**Proteins in laser-microdissected stratum moleculare of the CA1 hippocampus from sham-operated mice (1 to 241 of 3382)**

Thin brain sections from sham-operated mice were laser-microdissected to isolate the stratum moleculare of the hippocampal CA1 field, and the tissue was analysed by label-free data-independent mass spectrometry. This layer holds mainly dendrites, axon terminals and glial processes rather than neuronal cell bodies. The sham animals are the uninjured controls for a controlled cortical impact model of traumatic brain injury.

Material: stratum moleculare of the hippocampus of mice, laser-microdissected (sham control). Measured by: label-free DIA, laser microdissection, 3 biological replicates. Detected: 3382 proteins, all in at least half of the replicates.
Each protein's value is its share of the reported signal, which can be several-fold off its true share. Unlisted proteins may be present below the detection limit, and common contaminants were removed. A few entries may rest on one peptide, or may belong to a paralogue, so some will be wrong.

1. Actg1; 2.5%
2. Atp5f1a; 1.9%
3. Tuba1a; 1.4%
4. Tuba4a; 1.2%
5. Tubb2a; 1.1%
6. Dpysl2; 1.1%
7. Atp1a2; 1%
8. Atp1a3; 0.99%
9. Gnao1; 0.92%
10. Pkm; 0.87%
11. Tubb4b; 0.87%
12. Atp5f1b; 0.84%
13. Ppp3ca; 0.75%
14. Gapdh; 0.67%
15. Hk1; 0.66%
16. Dnm1; 0.66%
17. Ckb; 0.65%
18. Mtco2; 0.65%
19. Basp1; 0.63%
20. Ywhaz; 0.63%
21. Crmp1; 0.62%
22. Got2; 0.61%
23. H2ac4/H2ac6/H2ac7/…; 0.61%
24. Atp6v1a; 0.59%
25. Nsf; 0.57%
26. Got1; 0.57%
27. Eno2; 0.55%
28. Mdh2; 0.54%
29. Ppia; 0.53%
30. Stxbp1; 0.49%
31. Mdh1; 0.49%
32. Hspa8; 0.48%
33. Gpm6a; 0.47%
34. Tpi1; 0.46%
35. Mbp; 0.45%
36. Hspe1; 0.44%
37. H2bc7/H2bc14/H2bc3/…; 0.44%
38. Slc25a5; 0.44%
39. Thy1; 0.43%
40. Rab3a; 0.42%
41. Aldoa; 0.42%
42. Ckmt1; 0.41%
43. Eef1a1; 0.41%
44. Aco2; 0.4%
45. Ywhag; 0.38%
46. Gnb2; 0.38%
47. Sod1; 0.37%
48. Syn1; 0.37%
49. Cltc; 0.37%
50. H4c1; 0.35%
51. Atp6v1e1; 0.34%
52. Sptan1; 0.34%
53. Ldha; 0.34%
54. Uqcrc1; 0.34%
55. Ywhae; 0.34%
56. Vamp2; 0.33%
57. Gnb1; 0.31%
58. Cox6c; 0.31%
59. Atp6v1b2; 0.31%
60. Sh3gl2; 0.3%
61. Sptbn1; 0.29%
62. Camk2b; 0.29%
63. Cs; 0.28%
64. Pdha1; 0.28%
65. Cycs; 0.28%
66. Prdx6; 0.27%
67. Tmsb10; 0.27%
68. Atp5me; 0.27%
69. Glul; 0.26%
70. Map2; 0.26%
71. Hsp90ab1; 0.26%
72. Ubb/Ubc/Rps27a/…; 0.26%
73. Ncan; 0.26%
74. Atp1b1; 0.24%
75. Gfap; 0.24%
76. Arf3/Arf1; 0.24%
77. Cox6b1; 0.24%
78. Tubb3; 0.24%
79. Prdx5; 0.24%
80. Calm1/Calm2/Calm3; 0.24%
81. Amph; 0.23%
82. Tubb5; 0.23%
83. Bcan; 0.23%
84. Hspd1; 0.23%
85. Dld; 0.23%
86. Stx1b; 0.23%
87. Ndufs1; 0.22%
88. Pdhb; 0.22%
89. Eno1; 0.22%
90. Gstm7; 0.22%
91. Vdac2; 0.22%
92. Camkv; 0.21%
93. Nme1; 0.21%
94. Cox4i1; 0.21%
95. Arpc3; 0.2%
96. Asap2; 0.2%
97. Cntn1; 0.2%
98. Cadm2; 0.2%
99. Slc25a4; 0.2%
100. Prdx2; 0.2%
101. Capza2; 0.19%
102. Arpc4; 0.19%
103. Vdac1; 0.19%
104. Glud1; 0.19%
105. Slc25a12; 0.19%
106. Atp5po; 0.19%
107. Arpc5; 0.18%
108. Aldoc; 0.18%
109. Capzb; 0.18%
110. Ube2n; 0.18%
111. Nipsnap1; 0.18%
112. Sncb; 0.18%
113. Dlst; 0.18%
114. Icam5; 0.18%
115. Pfn2; 0.18%
116. Nrgn; 0.18%
117. Omg; 0.17%
118. Map1a; 0.17%
119. Snap25; 0.17%
120. Lsamp; 0.17%
121. Atp6v0d1; 0.17%
122. Atp6v0a1; 0.17%
123. Snap91; 0.17%
124. Atp2b1; 0.17%
125. Hapln1; 0.17%
126. Cfl1; 0.16%
127. Ncam1; 0.16%
128. Camk2a; 0.16%
129. Tmprss13; 0.16%
130. Atp5f1c; 0.16%
131. Slc1a2; 0.16%
132. Actr3; 0.16%
133. Ap2b1; 0.16%
134. Ncdn; 0.16%
135. Ywhah; 0.16%
136. Ntm; 0.15%
137. Ap2a1; 0.15%
138. Syngap1; 0.15%
139. Cpne6; 0.15%
140. Slc3a2; 0.15%
141. Vcp; 0.15%
142. Hpca; 0.15%
143. Atp1a1; 0.15%
144. Zc3h18; 0.15%
145. Uchl1; 0.15%
146. Uqcrb; 0.15%
147. Tnr; 0.15%
148. Atp5pd; 0.14%
149. Tkt; 0.14%
150. Ogdh; 0.14%
151. Pebp1; 0.14%
152. Slc25a22; 0.14%
153. Syp; 0.14%
154. Plcl1; 0.14%
155. Sucla2; 0.14%
156. Pgk1; 0.14%
157. Ina; 0.14%
158. Ppp2r1a; 0.14%
159. Uqcrc2; 0.13%
160. Arpc1a; 0.13%
161. Nfasc; 0.13%
162. Uqcrfs1; 0.13%
163. Mapk1; 0.13%
164. Plp1; 0.13%
165. Wdr1; 0.13%
166. Rab11b; 0.13%
167. Idh3a; 0.13%
168. Fabp3; 0.13%
169. Pacsin1; 0.13%
170. Dlat; 0.13%
171. Syt1; 0.13%
172. Rac1; 0.13%
173. Gpi; 0.12%
174. Ptprz1; 0.12%
175. Immt; 0.12%
176. Ywhab; 0.12%
177. Gria2; 0.12%
178. Map6; 0.12%
179. Ube2v1; 0.12%
180. Hsp90aa1; 0.12%
181. Pfkl; 0.12%
182. Ndufv1; 0.12%
183. Tpm3; 0.12%
184. Ywhaq; 0.12%
185. Coro1a; 0.12%
186. Ap2m1; 0.12%
187. Fxyd7; 0.12%
188. Bsg; 0.11%
189. Synj1; 0.11%
190. Palm; 0.11%
191. Syngr1; 0.11%
192. Stip1; 0.11%
193. Sfxn3; 0.11%
194. Pygm; 0.11%
195. Nav1; 0.11%
196. Gpd2; 0.11%
197. Ndufb11; 0.11%
198. Cox7a2; 0.11%
199. Atp2b2; 0.11%
200. Arf5; 0.11%
201. Vim; 0.1%
202. Igsf8; 0.1%
203. Atp5pb; 0.1%
204. Sh3bgrl3; 0.1%
205. Dnm2; 0.1%
206. Nefl; 0.1%
207. Gdi2; 0.1%
208. Crym; 0.1%
209. Rabl3; 0.1%
210. Atp2a2; 0.1%
211. Ap2a2; 0.1%
212. Add2; 0.1%
213. Ran; 0.1%
214. Cadps; 0.099%
215. Tagln3; 0.099%
216. Map1b; 0.099%
217. Dnm1l; 0.099%
218. Ddah1; 0.099%
219. Sv2a; 0.098%
220. Nckap1; 0.098%
221. Ca2; 0.098%
222. Prdx1; 0.096%
223. Wasf1; 0.094%
224. Ldhb; 0.094%
225. Rap1a; 0.094%
226. Slc17a7; 0.094%
227. Ly6h; 0.093%
228. Pcp4; 0.093%
229. Pgam1; 0.093%
230. Uba1; 0.093%
231. Septin5; 0.091%
232. Ppp3cb; 0.091%
233. Ap2s1; 0.091%
234. Mapt; 0.09%
235. Actr2; 0.089%
236. Uqcrq; 0.089%
237. Prrt1; 0.089%
238. Park7; 0.089%
239. Gria1; 0.089%
240. Ndrg2; 0.089%
241. Ndufs3; 0.088%

The most abundant proteins are cytoskeletal actin and tubulins, glycolytic and mitochondrial energy enzymes, sodium/potassium ATPases and synaptic vesicle machinery such as dynamin-1, NSF, synapsin-1 and syntaxin-binding protein 1, which fits a neuropil-rich layer. Myelin basic protein is also among the abundant proteins, reflecting myelinated fibres that run through the region.